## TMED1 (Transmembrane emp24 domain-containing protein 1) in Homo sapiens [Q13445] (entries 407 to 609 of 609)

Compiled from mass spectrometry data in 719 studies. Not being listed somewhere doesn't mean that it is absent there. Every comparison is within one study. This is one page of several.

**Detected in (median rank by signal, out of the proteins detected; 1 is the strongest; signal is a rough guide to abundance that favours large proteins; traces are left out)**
- RS4;11 cells  #3800 of 5800 (1 study)
- HEL92.1.7 cells  #3800 of 5800 (1 study)
- A673 cells  #4000 of 6300 (1 study)
- Ewing sarcoma cells  #4300 of 7300 (1 study)
- OCI-AML3 cells  #3900 of 6000 (1 study)
- U251 cells  #4100 of 6600 (2 studies, 3500 to 4800)
- pericytes (Homo sapiens with Human immunodeficiency virus 1 with Severe acute respiratory syndrome coronavirus 2)  #4100 of 6500 (1 study)
- GSC456 glioblastoma stem cells  #4300 of 7000 (1 study)
- pleura  #3800 of 5500 (1 study)
- EOL-1 cells  #3900 of 5900 (1 study)
- MEL202 R625G-DEG cells  #4600 of 7900 (1 study)
- intestinal epithelial cell monolayers  #3800 of 5500 (1 study)
- pericytes (Homo sapiens with Severe acute respiratory syndrome coronavirus 2)  #4200 of 6500 (1 study)
- TIG-3 cells  #4300 of 6700 (1 study)
- LP-1 cells  #4700 of 8100 (1 study)
- LNCaP AI cells  #4300 of 6700 (1 study)
- NCI-H292 cells  #4000 of 6000 (1 study)
- NALM-6 cells  #4700 of 8100 (1 study)
- PL-21 cells  #4000 of 5700 (1 study)
- pancreatic tumor  #4800 of 8200 (2 studies, 4300 to 5300)
- ovarian clear cell carcinoma cells  #4100 of 6100 (1 study)
- OVCAR-8 cells  #4200 of 6300 (2 studies, 3900 to 4400)
- MCF7 and T47D cells  #4500 of 7400 (1 study)
- Panc-1 cells  #4300 of 6600 (5 studies, 2300 to 4700)
- NCI-H1568 cells  #4500 of 7200 (1 study)
- trophectoderm-like cells  #4900 of 8600 (1 study)
- Ramos cells  #4300 of 6700 (2 studies, 4100 to 4500)
- K029A cells  #4200 of 6300 (1 study)
- iPSC-derived neural cells  #4800 of 8300 (1 study)
- mesangial cells  #4400 of 6800 (1 study)
- RCC4 cells  #4300 of 6300 (1 study)
- hTERT RPE-1 cells  #4600 of 7100 (3 studies, 2500 to 4600)
- HFFF-TERT fibroblasts (Homo sapiens with Vaccinia virus)  #4600 of 6900 (2 studies, 3700 to 5400)
- COR-L24 cells  #5100 of 8500 (1 study)
- head and neck squamous cell carcinoma tumor  #5400 of 9200 (1 study)
- LM2 cells  #4800 of 7400 (1 study)
- AsPC-1 cells  #4600 of 6700 (1 study)
- lymphoma cell lines  #5400 of 9100 (1 study)
- HFFF-TERT fibroblasts (Homo sapiens with Human betaherpesvirus 5)  #5000 of 7800 (1 study)
- white matter  #4700 of 6900 (1 study)
- iPSC-derived neuronal cells  #5000 of 7600 (1 study)
- OPM-2 cells  #5100 of 8100 (1 study)
- OV81.2 cells  #4900 of 7200 (1 study)
- OCI-Ly1 cells  #5200 of 7900 (1 study)

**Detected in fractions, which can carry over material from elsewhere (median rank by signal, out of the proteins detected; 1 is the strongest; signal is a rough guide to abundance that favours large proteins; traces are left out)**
- ARPE-19 cells, late endosomes  #220 of 2400 (1 study)
- ARPE-19 cells, early endosomes  #260 of 2600 (1 study)
- myeloma plasma cells, cell surface  #250 of 2000 (1 study)
- ascites, extracellular vesicles  #300 of 2900 (1 study)
- lung, extracellular vesicles  #270 of 1800 (1 study)
- NBL-S cells, plasma membrane  #470 of 4800 (1 study)
- A549 cells, early endosomes (Homo sapiens with Influenza A virus)  #730 of 7400 (1 study)
- P493-6 cells, membranes  #480 of 2700 (1 study)
- HEK293T cells, SEC61b-positive ER membrane vesicles  #380 of 1700 (1 study)
- IMR-5 cells, plasma membrane  #620 of 4500 (1 study)
- fibroblasts, mitochondria-enriched membranes  #610 of 3100 (1 study)
- SH-SY5Y cells, plasma membrane  #750 of 4600 (1 study)
- rhabdomyosarcoma cells, membranes  #750 of 4500 (1 study)
- neuroblastoma xenograft, plasma membrane  #760 of 4300 (1 study)
- Kelly cells, plasma membrane  #780 of 3400 (1 study)
- HEK293 cells, mitochondria  #1200 of 7000 (2 studies, 910 to 1400)
- SK-N-BE(2)-C cells, plasma membrane  #1000 of 4900 (1 study)
- umbilical vein endothelial cells, mitochondria  #780 of 2900 (1 study)
- NLF cells, plasma membrane  #970 of 4300 (1 study)
- K562 cells, mitochondria insoluble fraction  #790 of 2700 (1 study)
- brain white matter, myelin  #1100 of 4600 (1 study)
- HEK293F cells, microsomes  #940 of 3500 (1 study)
- NGP cells, plasma membrane  #1200 of 5500 (1 study)
- U2OS cells, mitochondria-enriched membranes  #1000 of 3900 (1 study)
- glioblastoma cells, mitochondria-associated membranes  #1400 of 7500 (1 study)
- induced pluripotent stem cells, mitochondria-enriched membranes  #960 of 3300 (1 study)
- liver, microsomes  #1100 of 3800 (1 study)
- engineered vascular tissue, soluble extract  #1700 of 8100 (1 study)
- NB-EBC1 cells, plasma membrane  #1400 of 5000 (1 study)
- IMR-90 cells, insoluble fraction  #1700 of 7300 (1 study)
- A549 cells, late endosomes (Homo sapiens with Influenza A virus)  #1900 of 7200 (1 study)
- engineered vascular tissue, ECM-enriched extract (guanidine)  #2100 of 7800 (1 study)
- IMR-90 cells, soluble fraction  #2100 of 7100 (1 study)

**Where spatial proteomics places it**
- endoplasmic reticulum  MRC-5 cells, fibroblasts

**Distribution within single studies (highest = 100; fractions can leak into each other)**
- hCMEC/D3 cells crude membranes 100, hCMEC/D3 cells plasma membrane 82, HBMEC/ciB cells crude membranes 77, HBMEC/ciB cells plasma membrane 47
- HCC1569 cells 100, BT-549 cells 97, HCC1937 cells 71, HCC1187 cells 69, down to HCC1954 cells 53
- HCC1419 cells 100, MCF7 cells 77, BT-20 cells 72, T47D cells 60, down to HCC1143 cells 50
- SET-2 cells 100, UT-7 cells 94, ME-1 cells 88, HL-60 cells 88, down to SKM-1 cells 23
- RPMI-7951 cells 100, A375 cells 87, SK-MEL-3 cells 74, SH-4 cells 73, down to SK-MEL-1 cells 46
- KYSE-270 cells 100, TT cells 89, SU.86.86 cells 87, COR-L24 cells 21
- SK-N-AS cells 100, CAL-33 cells 57, HEK293T cells 46, Jurkat cells 32
- PH5CH hepatocytes 100, Hep3B cells 90, SNU-182 cells 85, HepG2 cells 82, down to HuH-1 cells 19
- NCI-H1975 cells 100, MCF7 cells 64, SK-MEL-2 cells 64, NCI-H2030 cells 50, down to K562 cells 20
- SW1990 cells 100, Panc 10.05 cells 79, HPAC cells 74, PANC-1 cells 56, down to AsPC-1 cells 32
- PH5CH-LTm cells 100, PH5CH cells 86, PH5CM-LTb1 cells 80, Hep3B cells 77, down to HuH-1 cells 16
- CaOV3 cells 100, OVSAHO cells 67, IGROV1 cells 63, A2780 cells 54, down to KURAMOCHI cells 29
- MOLM-16 cells 100, NOMO-1 cells 26, K562 cells 15
- fractions of HEK293T cells: REEP5-positive ER membrane vesicles 100, microsomes 20, whole 6
- fractions of HEK293T cells: SEC61b-positive ER membrane vesicles 100, microsomes 19, whole 5
- fractions of MDA-MB-231 cells: motile vesicles 100, large extracellular vesicles 60, blebbisomes 44, small extracellular vesicles 10

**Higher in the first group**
- 6 Gy irradiation (48 h) vs untreated, in PBRM1 knockout cells — human 1BR3-hTERT immortalized fibroblasts — 1.5× (n=2)
- PeS-9 (4 µM, 48 h) vs DMSO vehicle — human 22Rv1 prostate cancer cells — 2.4× (n=3)
- PR8 virus with NS1 F103/M106 infection vs mock — human A549 cells — 1.6× (n=6)
- influenza A virus infection (18 h) vs mock — human A549 cells — 1.8× (n=3)
- doxycycline-induced EWSR1-FLI1 knockdown vs untreated — human A673 Ewing sarcoma cells with doxycycline-inducible EWSR1-FLI1 shRNA — 1.6× (n=3)
- HIV-1 and SARS-CoV-2 co-infection vs mock — primary human brain astrocytes cultured from healthy cortical tissue — 1.4× (n=3)
- BT-549 triple-negative breast cancer cells vs non-tumorigenic MCF-10A cells — human BT-549 breast cancer cells vs human MCF-10A breast epithelial cells — 1.5× (n=9)
- development group (neonates and infants) vs children and adults — brain microvessels isolated from post-mortem human cortex — 2.8× (n=10)
- day 25 vs day 0 of differentiation — human cerebral organoids derived from stem cells — 1.3× (n=4)
- doxycycline-induced EWSR1-ERG knockdown vs untreated — human CHLA-25 Ewing sarcoma cells with doxycycline-inducible EWSR1-ERG shRNA — 1.6× (n=3)
- inflamed Crohn's disease vs non-IBD control — colon mucosa from surgical resections of humans — 2× (n=8)
- STM METTL3 inhibitor vs DMSO — cultured human cells — 1.4× (n=4)
- 30 days of differentiation vs undifferentiated stem cells — human neocortex-derived neuroepithelial stem cell cultures — 2× (n=3)
- 60 days of differentiation vs undifferentiated stem cells — human neocortex-derived neuroepithelial stem cell cultures — 1.8× (n=3)
- 120 days of differentiation vs undifferentiated stem cells — human neocortex-derived neuroepithelial stem cell cultures — 1.9× (n=2)
- CSC-enriched spheroids in serum-free 3D culture vs adherent parental cells in serum-containing medium — human HCT116 colorectal cancer cells — 8.2× (n=3)
- MRPS27 knockout vs wild type — human HEK293 cells — 2.7× (n=4)
- SDHA knockout vs control — human HEK293 cells — 1.6× (n=3)
- hypoxia (1% O2, 1 week) vs normoxia (21% O2) — human HEK293 wild-type cells — 1.6× (n=3)
- MG132 vs DMSO in complete medium — human HEK293T cells — 2.2× (n=4)
- MG132 vs DMSO in cysteine-free medium — human HEK293T cells — 2.1× (n=4)
- vaccinia virus infection (18 h) vs mock — human HFFF-TERT fibroblasts, cell-surface glycoprotein enrichment — 2.8× (n=2)
- venetoclax-azacitidine resistant subline vs parental — human HL-60 acute myeloid leukemia cells — 1.6× (n=4)
- day 7 vs day 0 of differentiation — human imBMEP-A immortalized bone marrow erythroid progenitor cells — 2.9× (n=8)
- replicative senescent vs proliferative, both ATP-supplemented — NP-40-insoluble fraction of human IMR90 lung fibroblasts — 1.7× (n=4)
- Inflachromene (5 days) vs untreated — proliferative early-passage human IMR90 lung fibroblasts — 1.9× (n=3)
- day 1 vs day 0 of neuronal differentiation — H9 human embryonic stem cells differentiating into induced neurons by NGN2 induction — 1.5× (n=2)
- day 2 vs day 0 of neuronal differentiation — H9 human embryonic stem cells differentiating into induced neurons by NGN2 induction — 1.5× (n=2)
- day 4 vs day 0 of neuronal differentiation — H9 human embryonic stem cells differentiating into induced neurons by NGN2 induction — 1.4× (n=2)
- day 6 vs day 0 of neuronal differentiation — H9 human embryonic stem cells differentiating into induced neurons by NGN2 induction — 1.6× (n=2); this study has 2 more such comparisons
- day 17 of differentiation vs day 0 — human induced pluripotent stem cells differentiated into keratinocytes in culture — 2.6× (n=5)
- day 7 of differentiation vs day 0 iPSCs — human Ff-I01 iPSCs differentiated into hepatocyte-like cells in 2D culture — 1.4× (n=3)
- ATP6V1E1 knockdown vs non-targeting control — lysosomes isolated by Lyso-IP from human K562 CRISPRi cells (total lysosomal extract) — 2.5× (n=3)
- imatinib-resistant ImR vs parental K562, both drug-free — human K562 chronic myeloid leukemia cells and their imatinib-resistant derivative ImR — 1.4× (n=4)
- differentiation day 3 (72 h) vs proliferating myoblasts (day -1) — immortalized human KM155C25 skeletal muscle satellite cells — 1.6× (n=3)
- differentiation day 4 (96 h) vs proliferating myoblasts (day -1) — immortalized human KM155C25 skeletal muscle satellite cells — 1.9× (n=3)
- 10 nM R1881 vs ethanol vehicle — human LNCaP cells grown in charcoal-stripped serum medium — 1.7× (n=3)
- compound T (48 h) vs DMSO — human LNCaP cells — 1.9× (n=3)
- formalin-fixed paraffin-embedded vs fresh frozen preservation — WHO grade I meningioma tumour tissue from patients — 1.5× (n=8)
- doxycycline-induced CDS2 knockout vs DMSO vehicle — human OMM2.5 uveal melanoma cells expressing Cas9 with a doxycycline-inducible CDS2 sgRNA — 1.5× (n=3)
- pancreatoblastoma vs normal — formalin-fixed paraffin-embedded pancreas tissue from people — 1.7× (n=9)
- day 59 duct-like organoids vs day 13 pancreatic progenitors — pancreatic cells differentiated in vitro from human embryonic stem cell line HUES8 — 1.3× (n=3)
- 500 nM brequinar (24 h) vs DMSO — human PaTu-8902 pancreatic cancer cells — 1.4× (n=3)
- 5 uM brequinar (24 h) vs DMSO — human PaTu-8902 pancreatic cancer cells — 1.4× (n=3)
- 5 uM brequinar (24 h) vs DMSO — human PaTu-8988T pancreatic cancer cells — 1.4× (n=3)
- day 8 vs day 0 of neuronal induction, 2D culture — human ReNcell neural stem cells differentiated into neurons — 1.5× (n=2)
- day 18 vs day 0 of neuronal induction, 2D culture — human ReNcell neural stem cells differentiated into neurons — 1.3× (n=2)
- day 8 vs day 0 of neuronal induction, 3D culture — human ReNcell neural stem cells differentiated into neurons — 1.4× (n=2)
- day 18 vs day 0 of neuronal induction, 3D culture — human ReNcell neural stem cells differentiated into neurons — 1.7× (n=2)
- palbociclib alone (enlarged) vs palbociclib plus Torin1 for 6 days — human RPE1 cells arrested in G1 with palbociclib — 2× (n=3)
- enlarged cells vs contact-inhibited cells, both in palbociclib for 6 days — human RPE1 cells arrested in G1 with palbociclib — 1.3× (n=3)
- 10 µM TBBPA vs DMSO (8 days) — in vitro differentiated human SGBS adipocytes — 1.7× (n=4)
- retinoic acid in 10% FBS for 6 days vs undifferentiated — human SH-SY5Y neuroblastoma cells — 1.8× (n=3)
- abrocitinib 4 weeks vs before treatment, lesional skin — skin tape strips from adults with moderate-to-severe atopic dermatitis, abrocitinib arm — 2.7× (n=11)
- Semliki Forest virus infection vs mock — human THP-1 cells — 1.6× (n=4)
- PMA-differentiated M0 macrophages vs undifferentiated THP-1 monocytes — PMA-differentiated human THP-1 macrophages vs human THP-1 cells — 2.3× (n=3)
- DON plus prostratin vs untreated — human U1 promonocytic cells latently infected with HIV-1 — 1.3× (n=3)
- DON plus prostratin vs untreated — human U937 promonocytic cells — 1.3× (n=3)
- etoposide-resistant WERI-ETOR vs parental WERI-RB1 — human WERI-RB1 retinoblastoma cells — 2.4× (n=5)

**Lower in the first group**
- EBV infection (2 days) vs uninfected — primary B cells isolated from human peripheral blood and cultured — 1.4× (n=3)
- EBV infection (4 days) vs uninfected — primary B cells isolated from human peripheral blood and cultured — 1.9× (n=3)
- EBV infection (7 days) vs uninfected — primary B cells isolated from human peripheral blood and cultured — 2× (n=3)
- EBV infection (14 days) vs uninfected — primary B cells isolated from human peripheral blood and cultured — 1.5× (n=3)
- ATP5MG-tFT vs ILE-Deg-tFT expression — human HEK293 Flp-In T-REx cells — 1.6× (n=4)
- 14 days on 3D PDMS scaffolds vs day 0 — CD34-positive hematopoietic stem cells from mobilized peripheral blood of healthy donors, expanded in vitro — 2× (n=4)
- day 10 vs day 0 of neuronal differentiation — H9 human embryonic stem cells differentiating into induced neurons by NGN2 induction — 1.3× (n=2)
- passage 0 vs day 17 of differentiation — human induced pluripotent stem cells differentiated into keratinocytes in culture — 2.2× (n=5)
- day 7 of neuronal differentiation vs undifferentiated iPSCs — human KOLF2.1J iPSCs differentiated into neurons in culture — 1.6× (n=5)
- day 10 of neuronal differentiation vs undifferentiated iPSCs — human KOLF2.1J iPSCs differentiated into neurons in culture — 1.6× (n=5)
- day 28 of neuronal differentiation vs undifferentiated iPSCs — human KOLF2.1J iPSCs differentiated into neurons in culture — 1.9× (n=5)
- hepatocellular carcinoma tumor vs adjacent non-tumor tissue — liver tissue from patients with hepatocellular carcinoma — 1.7× (n=124)
- hepatocellular carcinoma tumor vs matched adjacent non-tumor tissue — liver tissue of hepatocellular carcinoma patients — 1.6× (n=8)
- 48 h after enzymatic dissociation vs undissociated monolayer — human induced pluripotent stem cell-derived retinal pigment epithelium monolayers — 1.4× (n=3)
- rosiglitazone vs DMSO (4 days) — in vitro differentiated human SGBS adipocytes — 1.7× (n=4)
- 10 µM TBBPS vs DMSO (4 days) — in vitro differentiated human SGBS adipocytes — 1.8× (n=4)
- differentiated vs undifferentiated, wild type — human SH-SY5Y neuroblastoma cells — 1.6× (n=3)

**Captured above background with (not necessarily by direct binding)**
- calnexin-HA pull-down vs untagged-cell pull-down, mock-infected — anti-HA pull-downs of ER-enriched post-mitochondrial fractions from human A549 cells — 2× (n=6)
- FLAG-PLIN5 pull-down vs FLAG-β-Gal pull-down — anti-FLAG pull-downs from human AC16 cardiomyocytes — quantified only in PLIN5 wt IP (n=3)
- FLAG-PLIN5(Δ461-463) pull-down vs FLAG-β-Gal pull-down — anti-FLAG pull-downs from human AC16 cardiomyocytes — quantified only in PLIN5 Δ461-463 IP (n=3)
- wild-type Sec61b pull-down vs control pull-down — Sec61b pull-downs from human HEK293 cells — quantified only in Sec61b WT (n=2)
- wild-type Sec61b pull-down with ER stress-inducing drug vs control pull-down — Sec61b pull-downs from human HEK293 cells — quantified only in Sec61b WT + drug (n=2)
- Drp1 nanotrap D63 pull-down vs GFP-Trap control — anti-Drp1 nanotrap and GFP-Trap pull-downs from soluble lysates of human HEK293 cells — quantified only in D63 nanotrap (n=3)
- TMEM192-3xHA vs TMEM192-2xFLAG IP, in parental cells — lysosome immunoprecipitations from human 293T cells expressing tagged TMEM192 — 3.9× (n=4)
- TMEM192-3xHA vs TMEM192-2xFLAG IP, in TECPR2 mutant cells — lysosome immunoprecipitations from human 293T cells expressing tagged TMEM192 — 4.2× (n=4)
- ZDHHC20(Y181G) vs wild-type ZDHHC20, both labelled with 18-Bz probe — probe-labelled, click-enriched proteins from human HEK293T cells overexpressing ZDHHC20 — quantified only in Y181G mutant (n=4)
- alk-16 labelling vs DMSO, both hydroxylamine eluted — click chemistry streptavidin pull-downs (hydroxylamine eluted) from human HEK293T cells — quantified only in alk-16 (n=3)
- PLD3-FLAG pull-down vs untagged PLD3 control — anti-FLAG pull-downs from human HEK293T cells co-expressing PLD3 and FICD — 20× (n=3)
- WEL028 (1 µM, 48 h) probe pull-down vs DMSO vehicle, FES S700C knock-in — WEL028 probe streptavidin pull-downs from human HL-60 cells differentiated towards macrophages with PMA (16 nM, 48 h) — quantified only in S700C WEL028 (n=3)
- probe 12 pull-down vs DMSO — streptavidin pull-downs from human RAMOS cells labelled in cells with an alkyne probe — quantified only in acrylamide probe 12 (n=3)
- OB-b3 probe (1 µM) vs null probe (20 µM) — biotin-azide Neutravidin pull-downs of photo-crosslinked probe-labelled proteins from human SJSA-1 cells — quantified only in OB-b3 probe (n=4)
- OP-1 probe (10 µM) vs null probe (20 µM) — biotin-azide Neutravidin pull-downs of photo-crosslinked probe-labelled proteins from human SJSA-1 cells — quantified only in OP-1 probe (n=4)
- PP-2 probe (5 µM) vs null probe (20 µM) — biotin-azide Neutravidin pull-downs of photo-crosslinked probe-labelled proteins from human SJSA-1 cells — quantified only in PP-2 probe (n=4)
- OB-b3 probe vs parent compound OB-b alone — streptavidin-type (NeutrAvidin) enrichment of probe-labelled proteins from human SJSA-1 cells — quantified only in probe (n=4)

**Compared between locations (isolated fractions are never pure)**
- late vs early endosomes, infected without amphotericin B — Homo sapiens A549 cells — 3.2× lower (n=3)
- density fraction 7 (mitochondria-enriched EVs) vs fraction 4 (endo-lysosomal-enriched EVs) — extracellular vesicles isolated by density gradient from postmortem brain tissue of individuals with Alzheimer's disease — 1.7× higher (n=8)
- immune-enriched vs tumor-enriched cellular neighborhood — archival FFPE triple-negative breast cancer tissue, laser-microdissected cellular neighborhoods — 1.8× lower (n=4)
- membrane/organelle fraction vs cytosol, resting cells — Homo sapiens CD4+ T cells — 5.6× higher (n=3)
- isolated cerebral vessels vs bulk cortical tissue — cortical brain tissue of healthy adult humans — 3.5× higher (n=4)
- plasma membrane vs crude membrane in HBMEC/ciB cells — Homo sapiens HBMEC/ciB cells — 1.8× lower (n=3)
- HBMEC/ciB vs hCMEC/D3 plasma membrane — Homo sapiens plasma membrane — 1.7× lower (n=3)
- immortalized HCMEC/D3 cells vs primary HBMVEC — Homo sapiens — 1.6× lower (n=3)
- microsomes vs cell lysate — human HEK293T cells expressing cleavable epitope-tagged SEC61b — 3.3× higher (n=3)
- HLE cells vs PH5CH hepatocytes — Homo sapiens — 3× lower (n=3)
- KURAMOCHI vs OVSAHO cells — Homo sapiens — 2.2× lower (n=6)
- KURAMOCHI vs CAOV3 cells — Homo sapiens — 3.1× lower (n=6)
- MoVes vs small EVs — extracellular vesicles from human MDA-MB-231 breast cancer cells — 11× higher (n=3)
- hSYN1::dTomato+ neurons vs SOX2::EGFP+ progenitors at day 90 — Homo sapiens — 1.4× lower (n=3)
- SCC-25 cells vs HSC-6 cells — Homo sapiens — 2.1× higher (n=3)
- type II vs type I fibers, before training — Homo sapiens skeletal muscle — 1.8× lower (n=12)